## NDUFS6 (NADH:ubiquinone oxidoreductase subunit S6), Canis lupus [J9P556]

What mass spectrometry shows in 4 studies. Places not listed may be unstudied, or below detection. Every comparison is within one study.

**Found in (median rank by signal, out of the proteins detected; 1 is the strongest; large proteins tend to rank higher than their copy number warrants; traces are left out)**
* MDCK cells (Canis lupus familiaris with Influenza A virus) — rank 900 of 1300 (1 study)
* endothelial colony-forming cells — rank 3000 of 7200 (1 study)

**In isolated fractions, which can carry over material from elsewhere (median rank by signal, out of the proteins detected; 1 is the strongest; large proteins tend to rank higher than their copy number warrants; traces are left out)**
* distal colon, mucus — rank 780 of 3600 (1 study)
* cecum, mucus — rank 820 of 2700 (1 study)

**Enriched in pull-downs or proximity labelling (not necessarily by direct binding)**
* claudin 2 pull-down vs GFP alone [anti-GFP pull-downs from MDCK-C7 cells expressing tagged human claudins or GFP]: 2.4× (n=4)